## TAPBPL (Tapasin-related protein), Homo sapiens [Q9BX59]

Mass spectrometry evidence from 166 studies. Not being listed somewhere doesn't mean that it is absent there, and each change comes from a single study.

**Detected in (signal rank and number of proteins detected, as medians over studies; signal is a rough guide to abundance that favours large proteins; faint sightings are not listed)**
* JJN-3 cells — no. 640 of 8400 (1 study)
* CD4+ CAR-T cells — no. 1500 of 5100 (1 study)
* melanoma — no. 1900 of 7300 (1 study)
* jejunal enterocytes — no. 1800 of 6200 (1 study)
* thoracic aorta — no. 1900 of 6800 (1 study)
* monocytes — no. 1300 of 2800 (1 study)
* jejunal mucosa — no. 2000 of 6400 (1 study)
* kidney — no. 2100 of 6400 (1 study)
* acute myeloid leukemia cells — no. 1700 of 4300 (1 study)
* monocytes (Homo sapiens with Zika virus) — no. 1400 of 2800 (1 study)
* SD-1 cells — no. 2000 of 5700 (1 study)
* colorectal tumor — no. 2500 of 8000 (2 studies, 810 to 4200)
* blood neutrophils — no. 2000 of 4800 (2 studies, 1700 to 2400)
* macrophages — no. 1800 of 3600 (2 studies, 1400 to 2200)
* monocyte-derived mature dendritic cells (Homo sapiens with Human alphaherpesvirus 2) — no. 1900 of 3900 (1 study)
* intestine — no. 1500 of 2600 (1 study)
* CD4+ T cells — no. 2700 of 7700 (2 studies, 2100 to 3200)
* T cells — no. 2000 of 4000 (3 studies, 1800 to 2700)
* NCI-H929 cells — no. 2900 of 8500 (1 study)
* ML-2 cells — no. 2400 of 5800 (1 study)
* CD8+ T cell clones — no. 1700 of 2800 (1 study)
* SNU-387 cells — no. 2500 of 6300 (2 studies, 1900 to 3100)
* pancreatic neuroendocrine neoplasm — no. 2700 of 7000 (1 study)
* pleura — no. 2500 of 5500 (1 study)
* AML cells — no. 2700 of 6000 (1 study)
* urothelial tumor cells — no. 2100 of 3700 (1 study)
* CD8+ CAR-T cells — no. 2800 of 6400 (1 study)
* intermediate monocytes — no. 2300 of 4100 (1 study)
* transplanted colon organoids — no. 2500 of 4700 (1 study)
* skeletal muscle myotubes — no. 2100 of 3400 (2 studies, 2000 to 2300)
* colorectal adenoma — no. 2900 of 6300 (2 studies, 2500 to 3300)
* liver — no. 2800 of 5600 (7 studies, 2100 to 5200)
* LS1034 cells — no. 3300 of 7900 (1 study)
* anterior lens capsule — no. 2700 of 5500 (1 study)
* pericytes — no. 3000 of 6500 (1 study)
* metastatic pancreatic ductal adenocarcinoma tumor — no. 3100 of 7000 (1 study)
* mobilized peripheral blood CD34+ cells — no. 3400 of 8300 (1 study)
* TT cells — no. 3400 of 8100 (1 study)
* breast tumor — no. 2800 of 5400 (2 studies, 2500 to 3100)
* peripheral blood leukocytes — no. 2400 of 4100 (1 study)
* leukemic stem/progenitor cells — no. 3400 of 7800 (1 study)
* hepatocytes — no. 2700 of 4800 (4 studies, 2500 to 2800)
* RPMI-8226 cells — no. 3000 of 6200 (2 studies, 2700 to 3300)
* urothelial tumoroids — no. 2400 of 3800 (1 study)
* cancer-associated fibroblasts — no. 3200 of 6400 (1 study)
* cultured cancer cells — no. 3600 of 8300 (1 study)
* monocyte-derived macrophages — no. 3000 of 5700 (4 studies, 2400 to 3200)
* SU.86.86 cells — no. 3600 of 7900 (1 study)
* lung tumor — no. 3300 of 6600 (3 studies, 2100 to 3700)
* OPM-2 cells — no. 3700 of 8100 (1 study)
* bile duct — no. 2800 of 4600 (1 study)
* nasal mucosa — no. 2600 of 4000 (1 study)
* pericytes (Homo sapiens with Severe acute respiratory syndrome coronavirus 2) — no. 3300 of 6500 (1 study)
* honeycomb cyst airway — no. 2500 of 3500 (1 study)
* proximal tubular epithelial cells — no. 3300 of 6400 (1 study)
* myocardium — no. 3200 of 6000 (1 study)
* THP-1 cells — no. 3300 of 6100 (4 studies, 2400 to 3900)
* THP-1 macrophages — no. 3100 of 5600 (2 studies, 2600 to 3700)
* LP-1 cells — no. 3900 of 8100 (1 study)
* intestinal organoid monolayers (Homo sapiens with microbial community) — no. 3400 of 6300 (1 study)
* microglia — no. 3700 of 7200 (1 study)
* mature monocyte-derived dendritic cells (Homo sapiens with human herpesvirus 2) — no. 2700 of 3800 (1 study)
* monocyte-derived mature dendritic cells — no. 2700 of 3900 (1 study)
* Kasumi-1 cells — no. 3400 of 5900 (1 study)
* pericytes (Homo sapiens with Human immunodeficiency virus 1 with Severe acute respiratory syndrome coronavirus 2) — no. 3500 of 6500 (1 study)
* HMy2.C1R cells — no. 3900 of 7700 (1 study)
* jejunal enteroids — no. 3600 of 6700 (1 study)
* skin tumor — no. 3500 of 6500 (1 study)
* DKFZ-BT66 cells — no. 3300 of 5700 (1 study)
* pancreatic islets — no. 3000 of 4700 (1 study)
* valve interstitial cells — no. 3900 of 7600 (1 study)
* ME-1 cells — no. 3400 of 5800 (1 study)
* colon — no. 3000 of 4400 (3 studies, 2200 to 3900)
* MRC-5 cells — no. 3400 of 5900 (1 study)
* ovarian carcinoma — no. 3000 of 4400 (1 study)
* placenta barrier model — no. 3800 of 7000 (1 study)
* colon organoids — no. 4000 of 7500 (1 study)
* KMS-34 cells — no. 3100 of 4700 (1 study)
* ovarian tumor — no. 4000 of 7300 (3 studies, 2900 to 4400)
* peripheral blood leukemia cells — no. 3500 of 5700 (2 studies, 3100 to 3900)
* NCI-H660 cells — no. 4500 of 9500 (1 study)
* fibroblasts — no. 4000 of 7600 (1 study)
* mesenchymal stem cells — no. 3900 of 6800 (1 study)
* Mono-Mac-6 cells — no. 3600 of 6000 (1 study)
* H441 cells — no. 4200 of 7700 (2 studies, 3900 to 4500)
* MRC-5 cells (Homo sapiens with Simian adenovirus Y25 with Severe acute respiratory syndrome coronavirus 2) — no. 3700 of 5900 (1 study)
* colon goblet cells — no. 3900 of 6800 (1 study)
* cultured adipocytes — no. 3700 of 6000 (1 study)
* KG-1a cells — no. 3700 of 6000 (1 study)
* liver spheroids — no. 3700 of 5900 (1 study)
* N/TERT-1 keratinocytes — no. 4100 of 6900 (1 study)
* Huh7 cells — no. 4300 of 7400 (1 study)
* NB4 cells — no. 3800 of 6000 (1 study)
* lung — no. 5000 of 9800 (2 studies, 4700 to 5200)
* MOLM-13 cells — no. 4400 of 7600 (2 studies, 2800 to 6000)
* liver metastasis — no. 4200 of 7000 (1 study)
* skin organoid epidermis — no. 4300 of 7100 (1 study)
* cholangiocytes — no. 4400 of 7500 (1 study)
* EBC-1 cells — no. 4300 of 7100 (1 study)
* KG-1 cells — no. 4000 of 6000 (1 study)
* MM.1S cells — no. 4300 of 6800 (3 studies, 2000 to 5800)
* SW1463 cells — no. 4800 of 8600 (1 study)
* OCI-AML2 cells — no. 4100 of 6100 (1 study)
* SNU-C5 cells (Homo sapiens with Escherichia coli) — no. 5100 of 9100 (1 study)
* SNU-C5 cells — no. 4900 of 8000 (1 study)
* hepatic stellate cells — no. 4400 of 6400 (1 study)
* HepG2 cells — no. 4700 of 7200 (3 studies, 2500 to 5200)
* enteroids — no. 4400 of 6300 (1 study)
* umbilical vein endothelial cells — no. 4600 of 6700 (1 study)
* head and neck squamous cell carcinoma tumor — no. 5400 of 9200 (1 study)
* synovial membrane — no. 4700 of 7000 (1 study)
* SH-SY5Y cells — no. 4900 of 7500 (1 study)
* KBM-7 cells — no. 5000 of 7500 (1 study)
* liver endothelial cells — no. 5300 of 8400 (1 study)
* endothelial colony forming cells — no. 5300 of 8300 (1 study)
* MV4-11 cells — no. 5000 of 7400 (3 studies, 3600 to 6100)
* SW480 cells — no. 5400 of 8500 (1 study)
* BE(2)-C cells — no. 5100 of 7400 (1 study)
* HUVEC — no. 5500 of 8500 (1 study)
* kidney tubular epithelial cells — no. 5700 of 9200 (1 study)
* A549 cells (Homo sapiens with Influenza A virus) — no. 5700 of 8800 (2 studies)
* BT-20 cells — no. 5500 of 8100 (1 study)
* blood outgrowth endothelial cells — no. 5700 of 8300 (1 study)
* cardiac endothelial cells — no. 5900 of 8400 (1 study)
* brain endothelial cells — no. 5900 of 8500 (1 study)
* aortic endothelial cells — no. 6000 of 8600 (1 study)

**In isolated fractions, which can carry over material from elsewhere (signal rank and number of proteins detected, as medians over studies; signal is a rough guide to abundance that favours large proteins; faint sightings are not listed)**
* angular gyrus, sarkosyl-insoluble fraction — no. 1100 of 7500 (1 study)

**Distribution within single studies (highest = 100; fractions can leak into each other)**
* upper aerodigestive tract cancer cell lines 100, kidney cancer cell lines 95, pancreas cancer cell lines 89, urinary tract cancer cells 85, down to endometrium cancer cell lines 29
* HCC70 cells 100, HCC1569 cells 69, HCC1187 cells 63, BT-549 cells 57, down to SK-BR-3 cells 23
* MM1 cells 100, SD-1 cells 88, ML-2 cells 68, MOLM-13 cells 49, down to OCI-AML2 cells 19
* TALL-104 cells 100, CCRF-CEM cells 77, Kasumi-10 cells 58, MOLT-13 cells 55, down to PEER cells 22
* TT cells 100, SU.86.86 cells 87, KYSE-270 cells 1
* adipocytes 100, white adipose tissue 49, stromal vascular fraction 38
* SNU-387 cells 100, HuH-1 cells 9, HLE cells 6, HepG2 cells 5, down to HLF cells 3
* SNU-387 cells 100, PH5CH-LTm cells 28, HuH-1 cells 9, PH5CM-LTb1 cells 7, down to HLF cells 3

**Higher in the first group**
* 6 Gy irradiation (48 h) vs untreated, in PBRM1 knockout cells — human 1BR3-hTERT immortalized fibroblasts — 2.1-fold (n=2)
* gefitinib (48 h) vs untreated, both with control siRNA — human A431 epidermoid carcinoma cells — 1.6-fold (n=3)
* gefitinib (48 h) vs untreated, both with BCL6 siRNA — human A431 epidermoid carcinoma cells — 1.3-fold (n=3)
* wild-type IFN-beta 10x vs mock — human A549 lung epithelial cells carrying an ISG15-promoter Renilla reporter (AIR cells) — 3.8-fold (n=3)
* IFN-beta deltaS13 1x vs mock — human A549 lung epithelial cells carrying an ISG15-promoter Renilla reporter (AIR cells) — 3.3-fold (n=3)
* IFN-beta deltaS13 10x vs mock — human A549 lung epithelial cells carrying an ISG15-promoter Renilla reporter (AIR cells) — 6.3-fold (n=3)
* IFN-beta deltaS13 vs wild-type IFN-beta, both at 1x dose — human A549 lung epithelial cells carrying an ISG15-promoter Renilla reporter (AIR cells) — 1.9-fold (n=3)
* nsp15 H235A EndoU mutant vs wild-type SARS-CoV-2 (72 h) — human stem cell-derived lung alveolar type II epithelial cells — quantified only in H235A 72h (n=3)
* osteogenic induction for 14 days vs growth medium (day 0), mock control cells — human ASC/TERT1 adipose-derived mesenchymal stem cells carrying an empty vector — 2.1-fold (n=3)
* interferon gamma vs untreated — cultured human brain endothelial cells — 3.3-fold (n=3)
* alpha variant SARS-CoV-2 (7 days) vs not infected — human Calu-3 lung adenocarcinoma cells — 1.4-fold (n=3)
* differentiated cells vs stem cells — differentiated epithelial cells of human colon organoids grown in vitro vs stem cells of human colon organoids grown in vitro — 1.6-fold (n=3)
* interferon gamma (600 ng/ml, 48 h) vs DMSO vehicle control — colorectal cancer patient-derived organoid cells expanded in culture — 1.9-fold (n=3)
* toxic epidermal necrolysis vs healthy skin — pan-cytokeratin-positive keratinocytes laser-microdissected from FFPE skin biopsies of people — quantified only in TEN (n=5)
* HSV-1 infection 36 h vs 0 h — human gingival fibroblasts cultured in vitro — 1.6-fold (n=3)
* HSV-1 infection 48 h vs 0 h — human gingival fibroblasts cultured in vitro — 1.9-fold (n=3)
* HSV-1 infection 72 h vs 0 h — human gingival fibroblasts cultured in vitro — 2.1-fold (n=3)
* TGFB1 (10 ng/mL, 48 h) vs untreated — human HCCLM3 hepatocellular carcinoma cells — 1.6-fold (n=3)
* RSL3 vs vehicle (DMSO) — human HT-1080 fibrosarcoma cells — 1.5-fold (n=3)
* replicative senescent vs proliferative, both ATP-supplemented — NP-40-soluble fraction of human IMR90 lung fibroblasts — 1.7-fold (n=4)
* Inflachromene (5 days) vs untreated — proliferative early-passage human IMR90 lung fibroblasts — quantified only in Inflachromene (n=3)
* serum starvation (0.01% FBS, 1 day) vs complete medium — proliferative early-passage human IMR90 lung fibroblasts — 1.8-fold (n=3)
* day 17 of differentiation vs day 0 — human induced pluripotent stem cells differentiated into keratinocytes in culture — quantified only in Day 17 (n=5)
* basal-out suspension culture vs Matrigel culture, both in differentiation medium for 6 days — human jejunal enteroids derived from adult stem cells — 7.5-fold (n=4)
* apical-out suspension culture vs Matrigel culture, both in differentiation medium for 6 days — human jejunal enteroids derived from adult stem cells — 22-fold (n=4)
* activation for 18 h vs unstimulated — human Jurkat T cells — 1.8-fold (n=3)
* differentiation day 2 (48 h) vs proliferating myoblasts (day -1) — immortalized human KM155C25 skeletal muscle satellite cells — 1.6-fold (n=3)
* differentiation day 3 (72 h) vs proliferating myoblasts (day -1) — immortalized human KM155C25 skeletal muscle satellite cells — 1.7-fold (n=3)
* differentiation day 4 (96 h) vs proliferating myoblasts (day -1) — immortalized human KM155C25 skeletal muscle satellite cells — 1.6-fold (n=3)
* compound T (48 h) vs DMSO — human LNCaP cells — 2.2-fold (n=3)
* IFN-γ (24 h) vs no IFN-γ, both with negative control siRNA — human NCI-H1944 lung adenocarcinoma cells — 1.7-fold (n=3)
* IFN-γ (48 h) vs no IFN-γ, both with negative control siRNA — human NCI-H1944 lung adenocarcinoma cells — 1.9-fold (n=3)
* IFN-γ (24 h) vs no IFN-γ, both with PTP4A1 siRNA — human NCI-H1944 lung adenocarcinoma cells — 1.9-fold (n=3)
* IFN-γ (48 h) vs no IFN-γ, both with PTP4A1 siRNA — human NCI-H1944 lung adenocarcinoma cells — 2.1-fold (n=3)
* DOT1L inhibitor plus EZH2 inhibitor vs DMSO — human OCI-Ly8 diffuse large B cell lymphoma cells — quantified only in Combination (n=4)
* sotorasib (5 days) vs DMSO — human pancreatic ductal adenocarcinoma cells — 1.8-fold (n=3)
* 500 nM brequinar (7 days) vs DMSO — human PaTu-8902 pancreatic cancer cells — 1.7-fold (n=3)
* CDS2 knockout vs control sgRNA — human SK-MEL-2 melanoma cells — 1.9-fold (n=4)
* PMA-differentiated M0 macrophages vs undifferentiated THP-1 monocytes — PMA-differentiated human THP-1 macrophages vs human THP-1 cells — 1.8-fold (n=3)
* M1-like polarization (IFN-gamma + LPS) vs M0 macrophages — PMA-differentiated human THP-1 macrophages — 2.1-fold (n=3)
* temozolomide for 6 days vs untreated — human U251 glioblastoma cells under continuous temozolomide treatment — 3.1-fold (n=5)
* temozolomide for 10 days vs untreated — human U251 glioblastoma cells under continuous temozolomide treatment — 3.1-fold (n=5)
* temozolomide for 13 days vs untreated — human U251 glioblastoma cells under continuous temozolomide treatment — 1.9-fold (n=5)
* IFN-γ (24 h) vs untreated control at 24 h — human U-2 OS osteosarcoma cells — quantified only in IFN-γ 24 h (n=3)
* aging vs control — human WI-38 fibroblast cells — 1.6-fold

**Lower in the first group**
* 22Rv1 prostate cancer cells vs benign RWPE-1 cells, both in MEM — human 22Rv1 prostate cancer cells vs human RWPE-1 benign prostate epithelial cells — 2-fold (n=3)
* EBV infection (4 days) vs uninfected — primary B cells isolated from human peripheral blood and cultured — 1.6-fold (n=3)
* gefitinib-resistant HCC827/GR vs parental HCC827 — human HCC827 lung adenocarcinoma cells — 1.6-fold (n=3)
* iPSC 201B7 vs parental dermal fibroblasts — human induced pluripotent stem cells 201B7 vs human dermal fibroblasts HDF1388 in culture — quantified only in Fibroblasts (n=3)
* LNCaP prostate cancer cells vs benign RWPE-1 cells, both in MEM — human LNCaP prostate cancer cells vs human RWPE-1 benign prostate epithelial cells — 1.9-fold (n=3)
* long-term estrogen-deprived (LTED) vs parental, both serum-starved and unstimulated — human MCF7 breast cancer cells — quantified only in parental 0 min (n=3)
* EZH2 inhibitor vs DMSO — human OCI-Ly7 diffuse large B cell lymphoma cells — 5.7-fold (n=4)
* PC3 prostate cancer cells vs benign RWPE-1 cells, both in MEM — human PC3 prostate cancer cells vs human RWPE-1 benign prostate epithelial cells — quantified only in RWPE-1 MEM (n=3)
* KSFM vs MEM culture medium in RWPE-1 cells — human RWPE-1 benign prostate epithelial cells — 1.5-fold (n=3)
* acidic pH 6.4 vs pH 7.4, both in hypoxia — human SW1222 colorectal cancer cells — 1.6-fold (n=3)

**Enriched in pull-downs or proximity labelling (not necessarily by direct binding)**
* wild-type envelope pull-down vs control pull-down — anti-FLAG pull-downs from human HaCaT keratinocytes expressing FLAG-tagged dengue virus envelope protein — quantified only in HaCaT WT E (n=3)
* E273T envelope pull-down vs control pull-down — anti-FLAG pull-downs from human HaCaT keratinocytes expressing FLAG-tagged dengue virus envelope protein — quantified only in HaCaT E273T (n=3)

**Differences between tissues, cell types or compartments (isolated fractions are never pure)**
* primary adipocytes vs stromal vascular fraction — Homo sapiens — 2.2-fold higher (n=7)
* membrane/organelle fraction vs cytosol, resting cells — Homo sapiens CD4+ T cells — 2.8-fold higher (n=3)
* liver sinusoidal endothelial cells vs hepatocytes — Homo sapiens — 4.1-fold lower (n=3)

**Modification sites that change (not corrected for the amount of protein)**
* S53 phosphorylation (Q9BX59): DYRK1A(WT)-SFB overexpression vs parental — human RPE-1 retinal pigment epithelial cells — 1.9-fold higher (n=4)